# Proteins in the leaf apoplastic fluid of uninfected Arabidopsis thaliana (rows 1–224 of 1797)

The apoplast is the space outside the plasma membrane, made up of cell walls and intercellular spaces, where plants meet leaf-colonizing microbes. Apoplastic fluid was collected from uninfected Arabidopsis leaves by vacuum-infiltrating buffer and spinning the leaves gently so the fluid drains out. These plants were the controls for leaves infected with the white rust oomycete Albugo.

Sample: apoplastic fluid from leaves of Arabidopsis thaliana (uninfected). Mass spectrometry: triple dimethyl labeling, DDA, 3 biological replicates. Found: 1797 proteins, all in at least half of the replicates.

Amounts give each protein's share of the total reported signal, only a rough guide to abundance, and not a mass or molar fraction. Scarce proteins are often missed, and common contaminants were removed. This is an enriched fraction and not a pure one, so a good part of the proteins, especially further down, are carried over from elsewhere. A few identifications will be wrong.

gene,protein,abundance (%),known_location
rbcL,Ribulose bisphosphate carboxylase large chain,15,plastid and chloroplast
RBCS-3B/RBCS-2B,"Ribulose bisphosphate carboxylase small subunit 3B, chloroplastic",4.4,plastid and chloroplast
At1g29670,GDSL esterase/lipase At1g29670,3,secreted
TGG1,Myrosinase 1,2.8,vacuole
RBCS-1A,"Ribulose bisphosphate carboxylase small subunit 1A, chloroplastic",2.5,plastid and chloroplast
ESP,N-(sulfonatooxy)alkenimidothioic acid sulfate-lyase (epithionitrile-forming),1.9,cytoplasm and nucleus
AED3,Aspartyl protease AED3,1.7,secreted and extracellular space
LTP1,Non-specific lipid-transfer protein 1,1.4,secreted and cell wall
GLU1,"Ferredoxin-dependent glutamate synthase 1, chloroplastic/mitochondrial",1.3,plastid and chloroplast
At1g33590,Leucine-rich repeat (LRR) family protein,1.3,
FBA2,"Fructose-bisphosphate aldolase 2, chloroplastic",1.2,plastid and chloroplast
At1g78830,EP1-like glycoprotein 2,1.2,secreted and cell wall
SBT1.7,Subtilisin-like protease SBT1.7,1.2,secreted and cell wall
T12E18_90,AT3g54400/T12E18_90,1,
At1g78820,EP1-like glycoprotein 1,0.9,secreted and cell wall
BAS1,"2-Cys peroxiredoxin BAS1, chloroplastic",0.87,plastid and chloroplast
sks5,AT1G76160 protein,0.86,
BGAL6,Beta-galactosidase 6,0.77,secreted and extracellular space
F8K7.9,DPP6 amino-terminal domain protein,0.76,
HPR,"Glycerate dehydrogenase HPR, peroxisomal",0.65,peroxisome
GGAT1,Glutamate--glyoxylate aminotransferase 1,0.63,peroxisome
At4g20830,Berberine bridge enzyme-like 19,0.62,secreted and cell wall
BXL1,Beta-D-xylosidase 1,0.61,secreted and extracellular space
At3g55800,"Sedoheptulose-1,7-bisphosphatase, chloroplastic",0.58,plastid and chloroplast
CYP20-3,"Peptidyl-prolyl cis-trans isomerase CYP20-3, chloroplastic",0.57,plastid and chloroplast
DRT112,"Plastocyanin major isoform, chloroplastic",0.57,plastid and chloroplast
MS1,5-methyltetrahydropteroyltriglutamate--homocysteine methyltransferase 1,0.56,cytoplasm and cytosol
BGAL8,Beta-galactosidase 8,0.54,secreted and extracellular space
ASD1,Alpha-L-arabinofuranosidase 1,0.51,secreted and extracellular space
CYS4,Cysteine proteinase inhibitor 4,0.51,secreted
LEC,Lectin-like protein LEC,0.5,secreted and extracellular space
At5g13980,Probable alpha-mannosidase At5g13980,0.5,
RBCS-1B,"Ribulose bisphosphate carboxylase small subunit 1B, chloroplastic",0.48,plastid and chloroplast
GER3,Germin-like protein subfamily 3 member 3,0.47,secreted and extracellular space
At1g75040,Pathogenesis-related protein 5,0.44,secreted and extracellular space
CFBP1,"Fructose-1,6-bisphosphatase 1, chloroplastic",0.43,plastid and chloroplast
FSD1,"Superoxide dismutase [Fe] 1, chloroplastic",0.43,cell membrane and plastid
GLDP1,"Glycine dehydrogenase (decarboxylating) 1, mitochondrial",0.42,mitochondrion
At1g29660,GDSL esterase/lipase At1g29660,0.42,secreted and extracellular space
F17A17.37,F17A17.37 protein,0.41,
CTIMC,"Triosephosphate isomerase, cytosolic",0.39,cytoplasm and mitochondrion
LFNR2,"Ferredoxin--NADP reductase, leaf isozyme 2, chloroplastic",0.39,plastid and chloroplast
MDH1,"Malate dehydrogenase 1, cytoplasmic",0.39,cytoplasm
F14M19.180,Glucose-6-phosphate 1-epimerase,0.37,
DHAR1,"Glutathione S-transferase DHAR1, mitochondrial",0.36,mitochondrion and cytoplasm
XYL1,Alpha-xylosidase 1,0.35,secreted and cell wall
BCA2,"Beta carbonic anhydrase 2, chloroplastic",0.34,plastid and chloroplast
GDH3,"Glycine cleavage system H protein 3, mitochondrial",0.33,mitochondrion
ENODL19,Early nodulin-like protein 19,0.33,
At3g20820,Leucine-rich repeat (LRR) family protein,0.32,
BGAL2,Beta-galactosidase 2,0.32,secreted and extracellular space
CSP41B,"Chloroplast stem-loop binding protein of 41 kDa b, chloroplastic",0.32,plastid and chloroplast
BG2,"Glucan endo-1,3-beta-glucosidase, acidic isoform",0.31,endoplasmic reticulum and secreted
BG3,"Probable glucan endo-1,3-beta-glucosidase BG3",0.31,endoplasmic reticulum and secreted
PGLP1A/PGLP1B,"Phosphoglycolate phosphatase 1A, chloroplastic",0.31,plastid and chloroplast
CPN60A1,"Chaperonin 60 subunit alpha 1, chloroplastic",0.31,plastid and chloroplast
CORI3,Cystine lyase CORI3,0.29,
At2g34930,Disease resistance family protein / LRR family protein,0.29,
FBA1,"Fructose-bisphosphate aldolase 1, chloroplastic",0.28,plastid and chloroplast
F15K9.17,Eukaryotic aspartyl protease family protein,0.28,
AGAL1,Alpha-galactosidase 1,0.28,secreted and cell wall
CPN60B1,"Chaperonin 60 subunit beta 1, chloroplastic",0.28,plastid and chloroplast
At3g23450,Transmembrane protein,0.28,
ENODL2,Early nodulin-like protein 2,0.27,cell membrane
FLA8,Fasciclin-like arabinogalactan protein 8,0.27,cell membrane
XTH24,Xyloglucan endotransglucosylase/hydrolase protein 24,0.27,secreted and cell wall
At1g03680,"Thioredoxin M1, chloroplastic",0.27,plastid and chloroplast
CRRSP55,Cysteine-rich repeat secretory protein 55,0.27,secreted
CSP41A,"Chloroplast stem-loop binding protein of 41 kDa a, chloroplastic",0.27,plastid and chloroplast
T1E4.2,Leucine-rich repeat (LRR) family protein,0.26,
AED1,Aspartyl protease AED1,0.25,secreted and extracellular space
PAP26,Bifunctional purple acid phosphatase 26,0.25,vacuole
At1g32060,"Phosphoribulokinase, chloroplastic",0.25,plastid and chloroplast
At1g78850,EP1-like glycoprotein 3,0.25,secreted and cell wall
SKS6,SKU5-similar 6,0.25,
ASP5,"Aspartate aminotransferase, chloroplastic",0.24,plastid and chloroplast
ENO2,Bifunctional enolase 2/transcriptional activator,0.24,cytoplasm and cytosol
At3g26720,Alpha-mannosidase At3g26720,0.23,
DGR2,"Protein DUF642 L-GALACTONO-1,4-LACTONE-RESPONSIVE GENE 2",0.23,secreted and cell wall
CAT3,Catalase-3,0.23,peroxisome
PPC2,Phosphoenolpyruvate carboxylase 2,0.23,cytoplasm
F9D16.140,AT4G23670 protein,0.23,
BXL4,Beta-D-xylosidase 4,0.23,secreted
GDPDL1,Glycerophosphodiester phosphodiesterase GDPDL1,0.22,cell membrane
PAE11,Pectin acetylesterase 11,0.22,secreted and cell wall
BXL5,Probable beta-D-xylosidase 5,0.22,secreted and extracellular space
At1g53240,"Malate dehydrogenase 1, mitochondrial",0.22,mitochondrion
At2g37660,"Uncharacterized protein At2g37660, chloroplastic",0.22,plastid and chloroplast
BXL7,Probable beta-D-xylosidase 7,0.22,secreted and extracellular space
PREP1,"Presequence protease 1, chloroplastic/mitochondrial",0.21,plastid and chloroplast
At2g14610,Pathogenesis-related protein 1,0.21,secreted and extracellular space
LTP3,Non-specific lipid-transfer protein 3,0.21,
LFNR1,"Ferredoxin--NADP reductase, leaf isozyme 1, chloroplastic",0.21,plastid and chloroplast
ASPG1,Protein ASPARTIC PROTEASE IN GUARD CELL 1,0.21,endoplasmic reticulum
SCPL20,Serine carboxypeptidase-like 20,0.21,secreted
PSBP1,"Oxygen-evolving enhancer protein 2-1, chloroplastic",0.21,plastid and chloroplast
PAE7,Pectin acetylesterase 7,0.21,secreted and cell wall
PRXQ,"Peroxiredoxin Q, chloroplastic",0.21,plastid and chloroplast
At3g16530,Lectin-like protein At3g16530,0.21,secreted and extracellular space
RPI3,"Probable ribose-5-phosphate isomerase 3, chloroplastic",0.2,plastid and chloroplast
SKU5,Monocopper oxidase-like protein SKU5,0.2,secreted and cell wall
PPA6,"Soluble inorganic pyrophosphatase 6, chloroplastic",0.2,plastid and chloroplast
MPA1,Puromycin-sensitive aminopeptidase,0.2,
BCA1,"Beta carbonic anhydrase 1, chloroplastic",0.19,plastid and chloroplast
XTH6,Probable xyloglucan endotransglucosylase/hydrolase protein 6,0.19,secreted and cell wall
T24H18_120,Proline-tRNA ligase (DUF1680),0.19,
FLA9,Fasciclin-like arabinogalactan protein 9,0.19,cell membrane
GLX1,Lactoylglutathione lyase GLX1,0.18,
GSTF2,Glutathione S-transferase F2,0.18,cytoplasm and cytosol
PER34,Peroxidase 34,0.18,secreted and vacuole
NADP-ME2,NADP-dependent malic enzyme 2,0.18,cytoplasm
TKL-1,"Transketolase-1, chloroplastic",0.18,plastid and chloroplast
OASA1,Cysteine synthase 1,0.18,cytoplasm
GLN2,"Glutamine synthetase, chloroplastic/mitochondrial",0.18,plastid and chloroplast
BXL6,Probable beta-D-xylosidase 6,0.17,secreted and extracellular space
GLO1,Glycolate oxidase 1,0.17,peroxisome
CRK9,Putative cysteine-rich receptor-like protein kinase 9,0.17,secreted
RIDA,"Reactive Intermediate Deaminase A, chloroplastic",0.17,plastid and chloroplast
AOR,"NADPH-dependent alkenal/one oxidoreductase, chloroplastic",0.17,plastid and chloroplast
At4g20840,Berberine bridge enzyme-like 21,0.17,secreted and cell wall
GSTU19,Glutathione S-transferase U19,0.16,cytoplasm and cytosol
AGAL2,Alpha-galactosidase 2,0.16,secreted and cell wall
HSP70-1,Heat shock 70 kDa protein 1,0.16,cytoplasm and cytosol
GDCST,"Aminomethyltransferase, mitochondrial",0.16,mitochondrion
KTI5,Kunitz trypsin inhibitor 5,0.16,endoplasmic reticulum
DDI1,Protein DNA-DAMAGE INDUCIBLE 1,0.16,cytoplasm and cytosol
FLA1,Fasciclin-like arabinogalactan protein 1,0.16,secreted and extracellular space
SBT1.4,Subtilisin-like protease SBT1.4,0.15,secreted
SKS4,At4g22010,0.15,
TRX3,Thioredoxin H3,0.15,cytoplasm
LTP4,Non-specific lipid-transfer protein 4,0.15,
CSD2,"Superoxide dismutase [Cu-Zn] 2, chloroplastic",0.15,plastid and chloroplast
At3g05180,GDSL esterase/lipase At3g05180,0.14,secreted
At3g15360,"Thioredoxin M4, chloroplastic",0.14,plastid and chloroplast
AIR12,Auxin-induced in root cultures protein 12,0.14,cell membrane
CuAOgamma2,Amine oxidase [copper-containing] gamma 2,0.13,secreted and extracellular space
EMB2360,"Glutathione reductase, chloroplastic",0.13,plastid and chloroplast
At5g02240,Uncharacterized protein At5g02240,0.13,
FBA8,"Fructose-bisphosphate aldolase 8, cytosolic",0.13,cytoplasm and cytosol
CPX1,"Coproporphyrinogen-III oxidase 1, chloroplastic",0.13,plastid and chloroplast
KIN2,Stress-induced protein KIN2,0.13,
GSTL3,Glutathione S-transferase L3,0.13,cytoplasm and cytosol
PER3,Peroxidase 3,0.12,secreted
F14J22.4,AT1G49750 protein,0.12,
LPD1,"Dihydrolipoyl dehydrogenase 1, mitochondrial",0.12,mitochondrion
AGLU1,Maltase,0.12,
TGG3,Putative myrosinase 3,0.12,
LAP1,Leucine aminopeptidase 1,0.12,cytoplasm
XTH4,Xyloglucan endotransglucosylase/hydrolase protein 4,0.12,secreted and cell wall
At5g11420,BIIDXI-like protein At5g11420,0.11,secreted and cell wall
FLA2,Fasciclin-like arabinogalactan protein 2,0.11,cell membrane
BGAL4,Beta-galactosidase 4,0.11,secreted and extracellular space
PGIP2,Polygalacturonase inhibitor 2,0.11,secreted and cell wall
PMDH2,"Malate dehydrogenase 2, peroxisomal",0.11,peroxisome
FLA7,Fasciclin-like arabinogalactan protein 7,0.11,cell membrane
CICDH,Cytosolic isocitrate dehydrogenase [NADP],0.11,cytoplasm and cytosol
CYCLASE1,Cyclase-like protein 1,0.11,secreted and extracellular space
OASB,"Cysteine synthase, chloroplastic/chromoplastic",0.11,plastid and chloroplast
MOD1,"Enoyl-[acyl-carrier-protein] reductase [NADH], chloroplastic",0.11,plastid and chloroplast
At5g06290,"2-Cys peroxiredoxin BAS1-like, chloroplastic",0.11,plastid and chloroplast
BFRUCT4,"Acid beta-fructofuranosidase 4, vacuolar",0.1,vacuole and endoplasmic reticulum
PPL1,"PsbP-like protein 1, chloroplastic",0.1,plastid and chloroplast
F14J22.5,F14J22.5 protein,0.1,
THI1,"Thiamine thiazole synthase, chloroplastic",0.1,plastid and chloroplast
SBT1.8,Subtilisin-like protease SBT1.8,0.1,secreted
GGT1,Glutathione hydrolase 1,0.1,secreted and extracellular space
LPD2,"Dihydrolipoyl dehydrogenase 2, chloroplastic",0.1,plastid and chloroplast
At3g16850,Pectin lyase-like superfamily protein,0.099,
TRXM2,"Thioredoxin M2, chloroplastic",0.096,plastid and chloroplast
ACO1,Aconitate hydratase 1,0.096,cytoplasm and mitochondrion
UGP2,UTP--glucose-1-phosphate uridylyltransferase 2,0.095,cytoplasm
BGLU44,Beta-glucosidase 44,0.094,secreted
BGAL10,Beta-galactosidase 10,0.093,secreted and extracellular space
FUC95A,Alpha-L-fucosidase 2,0.092,secreted and extracellular space
CuAOalpha2,"Amine oxidase [copper-containing] alpha 2, peroxisomal",0.092,peroxisome
At3g23600,AT3g23600/MDB19_9,0.092,
RPE,"Ribulose-5-phosphate-3-epimerase, chloroplastic",0.09,plastid and chloroplast
RCA,"Ribulose bisphosphate carboxylase/oxygenase activase, chloroplastic",0.09,plastid and chloroplast
ChiC,Class V chitinase,0.089,
PGIP1,Polygalacturonase inhibitor 1,0.089,secreted and cell wall
CRSP,CO(2)-response secreted protease,0.089,secreted and cell wall
GDPDL3,Glycerophosphodiester phosphodiesterase GDPDL3,0.088,cell membrane
NDK1,Nucleoside diphosphate kinase 1,0.086,peroxisome and nucleus
DAP,"LL-diaminopimelate aminotransferase, chloroplastic",0.086,plastid and chloroplast
At5g07830,Heparanase-like protein 1,0.085,lysosome and secreted
GAPA1,"Glyceraldehyde-3-phosphate dehydrogenase GAPA1, chloroplastic",0.084,plastid and chloroplast
CYP18-3,Peptidyl-prolyl cis-trans isomerase CYP18-3,0.083,cytoplasm
PGM2,"Probable 2,3-bisphosphoglycerate-independent phosphoglycerate mutase 2",0.081,cytoplasm
NDPK2,"Nucleoside diphosphate kinase II, chloroplastic",0.081,plastid and chloroplast
T31J12.3,T31J12.3 protein,0.08,
HEMC,"Porphobilinogen deaminase, chloroplastic",0.079,plastid and chloroplast
CAT2,Catalase-2,0.079,cytoplasm and cytosol
IMDH3,"3-isopropylmalate dehydrogenase 3, chloroplastic",0.078,plastid and chloroplast
At1g53070,Lectin-like protein At1g53070,0.078,secreted and extracellular space
NIR1,"Ferredoxin--nitrite reductase, chloroplastic",0.077,plastid and chloroplast
At5g07030,Eukaryotic aspartyl protease family protein,0.077,
VHA-A,V-type proton ATPase catalytic subunit A,0.077,vacuole
At5g20950,Beta-D-glucan exohydrolase-like protein,0.076,
At1g04420,NAD(P)-linked oxidoreductase superfamily protein,0.075,
LOS1,Elongation factor 2,0.075,cytoplasm
FAD-OXR,Berberine bridge enzyme-like 22,0.074,secreted and cell wall
GAD2,Glutamate decarboxylase 2,0.074,
CYP38,"Peptidyl-prolyl cis-trans isomerase CYP38, chloroplastic",0.074,plastid and chloroplast
GAPC2,"Glyceraldehyde-3-phosphate dehydrogenase GAPC2, cytosolic",0.074,cytoplasm and nucleus
BGAL1,Beta-galactosidase 1,0.073,secreted and extracellular space
MDAR5,"Monodehydroascorbate reductase, chloroplastic/mitochondrial",0.073,plastid and chloroplast
CP31A,"31 kDa ribonucleoprotein, chloroplastic",0.073,plastid and chloroplast
PGK1,"Phosphoglycerate kinase 1, chloroplastic",0.072,plastid and chloroplast
MDAR1,"Monodehydroascorbate reductase 1, peroxisomal",0.071,peroxisome
HSP70-6,"Heat shock 70 kDa protein 6, chloroplastic",0.071,plastid and chloroplast
SCPL42,Serine carboxypeptidase-like 42,0.071,secreted
FLA13,Fasciclin-like arabinogalactan protein 13,0.07,cell membrane
At4g18440,Adenylosuccinate lyase,0.07,
CYP18-4,Peptidyl-prolyl cis-trans isomerase CYP18-4,0.07,cytoplasm
HEXO1,Beta-hexosaminidase 1,0.069,vacuole
TCTP1,Translationally-controlled tumor protein 1,0.069,cytoplasm and cytosol
CRRSP38,Cysteine-rich repeat secretory protein 38,0.069,secreted
At1g79720,At1g79720,0.069,
PCAP1,Plasma membrane-associated cation-binding protein 1,0.068,cell membrane and cytoplasm
MP3,Probable steroid-binding protein 3,0.068,nucleus
F8K7.10,DPP6 N-terminal domain-like protein,0.068,
SCPL35,Serine carboxypeptidase-like 35,0.067,secreted
XTH7,Probable xyloglucan endotransglucosylase/hydrolase protein 7,0.067,secreted and cell wall
At1g70730,"Probable phosphoglucomutase, cytoplasmic 2",0.066,cytoplasm

Rubisco large and small subunits, along with chloroplast enzymes such as ferredoxin-dependent glutamate synthase, aldolase FBA2, peroxiredoxin BAS1 and sedoheptulose-bisphosphatase, rank near the top, which points to some leakage of cell contents during extraction. Genuinely secreted proteins are also prominent, including GDSL esterase/lipases, aspartyl protease AED3, subtilase SBT1.7, lipid-transfer protein LTP1, EP1-like glycoproteins and several cell-wall glycosidases. Myrosinase TGG1 and epithiospecifier protein ESP, both part of the glucosinolate defence system, are also among the most abundant.